**Rattus norvegicus Carboxylic ester hydrolase (Cesl1)**

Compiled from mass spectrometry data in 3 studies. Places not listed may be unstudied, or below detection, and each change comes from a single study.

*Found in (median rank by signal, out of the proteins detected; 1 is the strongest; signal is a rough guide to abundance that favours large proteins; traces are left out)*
kidney	no. 1500 of 3800 (2 studies, 1400 to 1500)

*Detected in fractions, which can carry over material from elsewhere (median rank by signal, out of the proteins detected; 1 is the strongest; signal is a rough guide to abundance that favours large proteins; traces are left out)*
liver, microsomes	no. 640 of 5400 (1 study)

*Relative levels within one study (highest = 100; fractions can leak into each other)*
kidney 100

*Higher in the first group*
liver microsomal fraction of adult male Wistar rats | morphine (10 mg/kg daily, 10 days) vs saline control | 2.3× (n=3)

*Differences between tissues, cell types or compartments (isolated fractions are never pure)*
Rattus norvegicus | brain vs liver | quantified only in liver (n=3)
Rattus norvegicus | lung vs kidney | quantified only in kidney (n=4)
Rattus norvegicus | testis vs liver | quantified only in liver (n=3)